## Toxoplasma gondii TGGT1_299780 – Transmembrane protein [A0A125YGU0]

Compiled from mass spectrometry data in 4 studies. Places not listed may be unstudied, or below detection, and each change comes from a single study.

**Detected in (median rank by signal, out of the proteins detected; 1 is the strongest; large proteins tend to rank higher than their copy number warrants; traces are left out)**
cultured cells  #570 of 2600 (1 study)
tachyzoites  #1000 of 4800 (2 studies, 880 to 1100)

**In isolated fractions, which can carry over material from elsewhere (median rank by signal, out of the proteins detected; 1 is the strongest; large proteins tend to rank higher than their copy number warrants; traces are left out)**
tachyzoites, cytoskeleton  #240 of 980 (1 study)

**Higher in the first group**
iron depletion (deferoxamine) vs control, in Toxoplasma gondii GT1 tachyzoites purified from infected human foreskin fibroblast cultures: 1.6-fold (n=3)